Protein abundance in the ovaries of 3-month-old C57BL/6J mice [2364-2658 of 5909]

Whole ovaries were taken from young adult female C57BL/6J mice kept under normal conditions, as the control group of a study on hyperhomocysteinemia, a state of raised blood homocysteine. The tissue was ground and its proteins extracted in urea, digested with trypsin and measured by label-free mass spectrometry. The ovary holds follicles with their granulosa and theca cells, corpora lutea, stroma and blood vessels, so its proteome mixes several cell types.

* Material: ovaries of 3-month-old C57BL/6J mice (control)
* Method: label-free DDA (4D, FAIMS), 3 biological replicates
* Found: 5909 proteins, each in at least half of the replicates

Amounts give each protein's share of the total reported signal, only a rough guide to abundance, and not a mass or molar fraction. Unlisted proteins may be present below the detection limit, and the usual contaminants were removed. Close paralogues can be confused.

Gene	Name	Abundance (ppm)
Nsdhl	Sterol-4-alpha-carboxylate 3-dehydrogenase, decarboxylating	47
Ndufb8	NADH dehydrogenase [ubiquinone] 1 beta subcomplex subunit 8, mitochondrial	47
Bin1	Myc box-dependent-interacting protein 1	47
Cnn2	Calponin-2	47
Bst2	Bone marrow stromal antigen 2	46
Gss	Glutathione synthetase	46
Gtpbp4	GTP-binding protein 4	46
Man2c1	Alpha-mannosidase 2C1	46
Gsta3	Glutathione S-transferase A3	46
Mtx2	Metaxin-2	46
Hmgb2	High mobility group protein B2	46
Sirt5	NAD-dependent protein deacylase sirtuin-5, mitochondrial	46
Atp5if1	ATPase inhibitor, mitochondrial	46
Lclat1	Lysocardiolipin acyltransferase 1	46
Rap2b	Ras-related protein Rap-2b	46
Htra2	Serine protease HTRA2, mitochondrial	46
Ndufc2	NADH dehydrogenase [ubiquinone] 1 subunit C2	46
Slc25a10	Mitochondrial dicarboxylate carrier	46
Arpc1a	Actin-related protein 2/3 complex subunit 1A	46
Lsm2	U6 snRNA-associated Sm-like protein LSm2	46
Slc25a35	Solute carrier family 25 member 35	46
Sdf2l1	Stromal cell-derived factor 2-like protein 1	46
Dpy30	Protein dpy-30 homolog	46
Eppk1	Epiplakin	46
Lypla2	Acyl-protein thioesterase 2	46
Mgat2	Alpha-1,6-mannosyl-glycoprotein 2-beta-N-acetylglucosaminyltransferase	45
Npr1	Atrial natriuretic peptide receptor 1	45
Rbm22	Pre-mRNA-splicing factor RBM22	45
Arpc5l	Actin-related protein 2/3 complex subunit 5-like protein	45
Ufd1	Ubiquitin recognition factor in ER-associated degradation protein 1	45
Pawr	PRKC apoptosis WT1 regulator protein	45
Lig3	DNA ligase 3	45
Zc3h18	Zinc finger CCCH domain-containing protein 18	45
Zbtb20	Zinc finger and BTB domain-containing protein 20	45
Eef2k	Eukaryotic elongation factor 2 kinase	45
Rbbp6	E3 ubiquitin-protein ligase RBBP6	45
Tp53bp1	TP53-binding protein 1	45
Ssr1	Translocon-associated protein subunit alpha	45
Acbd5	Acyl-CoA-binding domain-containing protein 5	45
Ndufb3	NADH dehydrogenase [ubiquinone] 1 beta subcomplex subunit 3	45
Stxbp3	Syntaxin-binding protein 3	45
Atp1b2	Sodium/potassium-transporting ATPase subunit beta-2	45
Nectin2	Nectin-2	45
Gvin1	Interferon-induced very large GTPase 1	45
Nfix	Nuclear factor 1 X-type	45
Pex14	Peroxisomal membrane protein PEX14	45
Coq8a	Atypical kinase COQ8A, mitochondrial	45
Ppih	Peptidyl-prolyl cis-trans isomerase H	45
Ifi211	Interferon-activable protein 211	45
Exoc1	Exocyst complex component 1	45
Wdr91	WD repeat-containing protein 91	45
Acot13	Acyl-coenzyme A thioesterase 13	45
Emc2	ER membrane protein complex subunit 2	45
Ubr5	E3 ubiquitin-protein ligase UBR5	45
Mob2	MOB kinase activator 2	45
Kpna6	Importin subunit alpha-7	45
Tacc1	Transforming acidic coiled-coil-containing protein 1	45
Mfge8	Lactadherin	45
Dock5	Dedicator of cytokinesis protein 5	45
Usp47	Ubiquitin carboxyl-terminal hydrolase 47	45
Atp6v0a1	V-type proton ATPase 116 kDa subunit a 1	45
Stx12	Syntaxin-12	44
Serpine2	Glia-derived nexin	44
Cenpe	Centromere-associated protein E	44
Eef1e1	Eukaryotic translation elongation factor 1 epsilon-1	44
Cryzl2	Quinone oxidoreductase-like protein 2	44
Vav1	Proto-oncogene vav	44
Siglec1	Sialoadhesin	44
Memo1	Protein MEMO1	44
Jup	Junction plakoglobin	44
Gramd1b	Protein Aster-B	44
Usp3	Ubiquitin carboxyl-terminal hydrolase 3	44
Ltbp4	Latent-transforming growth factor beta-binding protein 4	44
Rtn1	Reticulon-1	44
Plch1	1-phosphatidylinositol 4,5-bisphosphate phosphodiesterase eta-1	44
Dguok	Deoxyguanosine kinase, mitochondrial	44
Ublcp1	Ubiquitin-like domain-containing CTD phosphatase 1	44
Ivns1abp	Influenza virus NS1A-binding protein homolog	44
Nubpl	Iron-sulfur cluster transfer protein NUBPL	44
Anp32b	Acidic leucine-rich nuclear phosphoprotein 32 family member B	44
Wbp11	WW domain-binding protein 11	44
Hdhd2	Haloacid dehalogenase-like hydrolase domain-containing protein 2	44
Rragc	Ras-related GTP-binding protein C	44
Efl1	Elongation factor-like GTPase 1	44
Lsm7	U6 snRNA-associated Sm-like protein LSm7	44
Ethe1	Persulfide dioxygenase ETHE1, mitochondrial	44
Vps26b	Vacuolar protein sorting-associated protein 26B	44
Rpl38	Large ribosomal subunit protein eL38	44
Cd81	CD81 antigen	44
Lsm4	U6 snRNA-associated Sm-like protein LSm4	43
Itgb5	Integrin beta-5	43
Osbpl9	Oxysterol-binding protein-related protein 9	43
Folr1	Folate receptor alpha	43
Carmil1	F-actin-uncapping protein LRRC16A	43
Atp2b4	Plasma membrane calcium-transporting ATPase 4	43
Oxsm	3-oxoacyl-[acyl-carrier-protein] synthase, mitochondrial	43
Ppox	Protoporphyrinogen oxidase	43
Psmg1	Proteasome assembly chaperone 1	43
Igkv6-17	Immunoglobulin kappa chain variable 6-17	43
Ppp6c	Serine/threonine-protein phosphatase 6 catalytic subunit	43
Necap2	Adaptin ear-binding coat-associated protein 2	43
Ndrg1	Protein NDRG1	43
Cd36	Platelet glycoprotein 4	43
Itga9	Integrin alpha-9	43
Mgll	Monoglyceride lipase	43
Aqp1	Aquaporin-1	43
Ubqln2	Ubiquilin-2	43
Gab2	GRB2-associated-binding protein 2	43
Cdh2	Cadherin-2	43
Nck1	SH2/SH3 adapter protein Nck1	43
Snx18	Sorting nexin-18	43
Vps11	Vacuolar protein sorting-associated protein 11 homolog	43
Hagh	Hydroxyacylglutathione hydrolase, mitochondrial	43
Mob4	MOB-like protein phocein	43
Arhgap17	Rho GTPase-activating protein 17	43
Abhd16a	Phosphatidylserine lipase ABHD16A	43
Rbpms	RNA-binding protein with multiple splicing	43
Ptpn6	Tyrosine-protein phosphatase non-receptor type 6	43
Msto1	Protein misato homolog 1	43
Bop1	Ribosome biogenesis protein BOP1	43
Sod3	Extracellular superoxide dismutase [Cu-Zn]	43
Cbr4	3-oxoacyl-[acyl-carrier-protein] reductase	43
Adprs	ADP-ribosylhydrolase ARH3	43
Nup85	Nuclear pore complex protein Nup85	43
Dctn4	Dynactin subunit 4	43
Fgf2	Fibroblast growth factor 2	43
Vac14	Protein VAC14 homolog	43
Maob	Amine oxidase [flavin-containing] B	43
Enpp1	Ectonucleotide pyrophosphatase/phosphodiesterase family member 1	42
Tor1b	Torsin-1B	42
Slc27a4	Long-chain fatty acid transport protein 4	42
Scap	Sterol regulatory element-binding protein cleavage-activating protein	42
Pef1	Peflin	42
Stx18	Syntaxin-18	42
Tatdn1	Deoxyribonuclease TATDN1	42
P01878	Ig alpha chain C region	42
Igsf11	Immunoglobulin superfamily member 11	42
Fnta	Protein farnesyltransferase/geranylgeranyltransferase type-1 subunit alpha	42
Exoc2	Exocyst complex component 2	42
Itgb3	Integrin beta-3	42
Usp10	Ubiquitin carboxyl-terminal hydrolase 10	42
Nae1	NEDD8-activating enzyme E1 regulatory subunit	42
Kgd4	Alpha-ketoglutarate dehydrogenase component 4	42
Gmpr2	GMP reductase 2	42
Arl8a	ADP-ribosylation factor-like protein 8A	42
Slc25a22	Mitochondrial glutamate carrier 1	42
Dnajc7	DnaJ homolog subfamily C member 7	42
Pdcd11	Protein RRP5 homolog	42
Parp3	Protein mono-ADP-ribosyltransferase PARP3	42
Fhl3	Four and a half LIM domains protein 3	42
Ambp	Protein AMBP	42
Fen1	Flap endonuclease 1	42
Pcbd2	Pterin-4-alpha-carbinolamine dehydratase 2	42
Rab5b	Ras-related protein Rab-5B	42
Nudt4	Diphosphoinositol polyphosphate phosphohydrolase 2	41
Ace	Angiotensin-converting enzyme	41
Fahd2a	Oxaloacetate tautomerase Fahd2a, mitochondrial	41
Ube2v1	Ubiquitin-conjugating enzyme E2 variant 1	41
Ppwd1	Peptidylprolyl isomerase domain and WD repeat-containing protein 1	41
Vamp7	Vesicle-associated membrane protein 7	41
Pacsin3	Protein kinase C and casein kinase II substrate protein 3	41
Aqr	RNA helicase aquarius	41
Ccs	Copper chaperone for superoxide dismutase	41
Pmm2	Phosphomannomutase 2	41
Tgfb1i1	Transforming growth factor beta-1-induced transcript 1 protein	41
Eif1	Eukaryotic translation initiation factor 1	41
Gabpa	GA-binding protein alpha chain	41
Chp1	Calcineurin B homologous protein 1	41
Mrpl12	Large ribosomal subunit protein bL12m	41
Gapvd1	GTPase-activating protein and VPS9 domain-containing protein 1	41
Tut4	Terminal uridylyltransferase 4	41
Cisd2	CDGSH iron-sulfur domain-containing protein 2	41
Alpl	Alkaline phosphatase, tissue-nonspecific isozyme	41
Wiz	Protein Wiz	41
Gsdmd	Gasdermin-D	41
Rbm17	Splicing factor 45	41
Ppp2r5a	Serine/threonine-protein phosphatase 2A 56 kDa regulatory subunit alpha isoform	41
Specc1l	Cytospin-A	41
Serpind1	Heparin cofactor 2	41
Aacs	Acetoacetyl-CoA synthetase	41
Nup88	Nuclear pore complex protein Nup88	41
Cops7a	COP9 signalosome complex subunit 7a	41
Clpp	ATP-dependent Clp protease proteolytic subunit, mitochondrial	41
Dap3	Small ribosomal subunit protein mS29	41
Xab2	Pre-mRNA-splicing factor SYF1	41
Abca9	ATP-binding cassette sub-family A member 9	40
Cirbp	Cold-inducible RNA-binding protein	40
Smpd4	Sphingomyelin phosphodiesterase 4	40
Cd151	CD151 antigen	40
Oga	Protein O-GlcNAcase	40
Pfdn5	Prefoldin subunit 5	40
Nup50	Nuclear pore complex protein Nup50	40
Bri3bp	BRI3-binding protein	40
Hmgn5	High mobility group nucleosome-binding domain-containing protein 5	40
Hspa13	Heat shock 70 kDa protein 13	40
Azgp1	Zinc-alpha-2-glycoprotein	40
Arl1	ADP-ribosylation factor-like protein 1	40
Cmtr1	Cap-specific mRNA (nucleoside-2'-O-)-methyltransferase 1	40
RtcA	RNA 3'-terminal phosphate cyclase	40
Hexim1	Protein HEXIM1	40
Zc3h15	Zinc finger CCCH domain-containing protein 15	40
Lactb2	Endoribonuclease LACTB2	40
Poglut2	Protein O-glucosyltransferase 2	40
Gtf2f2	General transcription factor IIF subunit 2	40
Igf1r	Insulin-like growth factor 1 receptor	40
Arhgef2	Rho guanine nucleotide exchange factor 2	40
Dennd4c	DENN domain-containing protein 4C	40
Bckdhb	2-oxoisovalerate dehydrogenase subunit beta, mitochondrial	40
Surf6	Surfeit locus protein 6	40
Efr3a	Protein EFR3 homolog A	40
Dhx29	ATP-dependent RNA helicase DHX29	40
Twf2	Twinfilin-2	40
Rheb	GTP-binding protein Rheb	40
Eif3j2	Eukaryotic translation initiation factor 3 subunit J-B	40
Mrps6	Small ribosomal subunit protein bS6m	40
Vnn1	Pantetheinase	40
Cdipt	CDP-diacylglycerol--inositol 3-phosphatidyltransferase	40
Llgl1	Lethal(2) giant larvae protein homolog 1	40
Fbln5	Fibulin-5	40
Pdpr	Pyruvate dehydrogenase phosphatase regulatory subunit, mitochondrial	40
Tfam	Transcription factor A, mitochondrial	40
Dut	Deoxyuridine 5'-triphosphate nucleotidohydrolase	40
Chdh	Choline dehydrogenase, mitochondrial	40
Pdcl3	Phosducin-like protein 3	40
Tbc1d15	TBC1 domain family member 15	40
Zcchc8	Zinc finger CCHC domain-containing protein 8	40
Greb1	Protein GREB1	40
Gnl1	Guanine nucleotide-binding protein-like 1	39
Arhgef17	Rho guanine nucleotide exchange factor 17	39
Stab1	Stabilin-1	39
Creld1	Protein disulfide isomerase Creld1	39
Ctr9	RNA polymerase-associated protein CTR9 homolog	39
Pkn2	Serine/threonine-protein kinase N2	39
Tbl2	Transducin beta-like protein 2	39
Ero1a	ERO1-like protein alpha	39
Plcg1	1-phosphatidylinositol 4,5-bisphosphate phosphodiesterase gamma-1	39
Galnt1	Polypeptide N-acetylgalactosaminyltransferase 1	39
Cars1	Cysteine--tRNA ligase, cytoplasmic	39
Bpgm	Bisphosphoglycerate mutase	39
Rab31	Ras-related protein Rab-31	39
Pex5	Peroxisomal targeting signal 1 receptor	39
Nifk	MKI67 FHA domain-interacting nucleolar phosphoprotein	39
Cpsf2	Cleavage and polyadenylation specificity factor subunit 2	39
Cpd	Carboxypeptidase D	39
Fyco1	FYVE and coiled-coil domain-containing protein 1	39
Ctcf	Transcriptional repressor CTCF	39
Sord	Sorbitol dehydrogenase	39
Nek9	Serine/threonine-protein kinase Nek9	39
C5	Complement C5	39
Pi4k2a	Phosphatidylinositol 4-kinase type 2-alpha	39
Naa25	N-alpha-acetyltransferase 25, NatB auxiliary subunit	39
Ppp1r10	Serine/threonine-protein phosphatase 1 regulatory subunit 10	38
L3hypdh	Trans-L-3-hydroxyproline dehydratase	38
Rock1	Rho-associated protein kinase 1	38
Tmx2	Thioredoxin-related transmembrane protein 2	38
Ube4b	Ubiquitin conjugation factor E4 B	38
Khdc3	KH domain-containing protein 3	38
Prxl2b	Prostamide/prostaglandin F synthase	38
Nagk	N-acetyl-D-glucosamine kinase	38
Creb1	Cyclic AMP-responsive element-binding protein 1	38
Rpa2	Replication protein A 32 kDa subunit	38
Atp1b1	Sodium/potassium-transporting ATPase subunit beta-1	38
Ppp1cb	Serine/threonine-protein phosphatase PP1-beta catalytic subunit	38
Prpf38b	Pre-mRNA-splicing factor 38B	38
Arl6ip5	PRA1 family protein 3	38
Lzic	Protein LZIC	38
Cfd	Complement factor D	38
Frg1	Protein FRG1	38
Sdhc	Succinate dehydrogenase cytochrome b560 subunit, mitochondrial	38
Ebp	3-beta-hydroxysteroid-Delta(8),Delta(7)-isomerase	38
Tppp3	Tubulin polymerization-promoting protein family member 3	38
P2rx4	P2X purinoceptor 4	38
Gstt2	Glutathione S-transferase theta-2	38
Mrpl18	Large ribosomal subunit protein uL18m	38
Ces1d	Carboxylesterase 1D	38
Hsbp1	Heat shock factor-binding protein 1	38
Strbp	Spermatid perinuclear RNA-binding protein	38
Ints4	Integrator complex subunit 4	38
Lyplal1	Lysophospholipase-like protein 1	38
Cops8	COP9 signalosome complex subunit 8	38
Cdc40	Pre-mRNA-processing factor 17	38
Trappc12	Trafficking protein particle complex subunit 12	38
Sparcl1	SPARC-like protein 1	37
Myadm	Myeloid-associated differentiation marker	37
Tnpo3	Transportin-3	37
Clpb	Mitochondrial disaggregase	37
Plgrkt	Plasminogen receptor (KT)	37
Fam234a	Protein FAM234A	37
Pithd1	PITH domain-containing protein 1	37
Rab21	Ras-related protein Rab-21	37
Col6a6	Collagen alpha-6(VI) chain	37
Man2b2	Epididymis-specific alpha-mannosidase	37
Top2a	DNA topoisomerase 2-alpha	37
Msmo1	Methylsterol monooxygenase 1	37
Sdf4	45 kDa calcium-binding protein	37